== S-adenosylmethionine synthase 2 (METK2), Vitis vinifera ==

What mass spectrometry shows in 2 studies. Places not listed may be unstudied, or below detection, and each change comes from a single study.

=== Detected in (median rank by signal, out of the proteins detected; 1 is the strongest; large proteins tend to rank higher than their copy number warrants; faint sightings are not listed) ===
berry mesocarp	rank 220 of 1400 (1 study)
leaf petiole (Vitis vinifera with Grapevine red blotch virus)	rank 520 of 4000 (1 study)
leaf petiole	rank 680 of 3900 (1 study)
young leaf (Vitis vinifera with Grapevine red blotch virus)	rank 800 of 2400 (1 study)
young leaf	rank 1100 of 2400 (1 study)
leaf (Vitis vinifera with Grapevine red blotch virus)	rank 1800 of 3000 (1 study)

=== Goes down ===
berry mesocarp of Niagara Rosada grapevine | veraison vs pre-veraison | 4.9× (n=3)
berry mesocarp of Niagara Rosada grapevine | post-veraison vs pre-veraison | 9.1× (n=3)
berry mesocarp of Niagara Rosada grapevine | post-veraison vs veraison | 1.7× (n=3)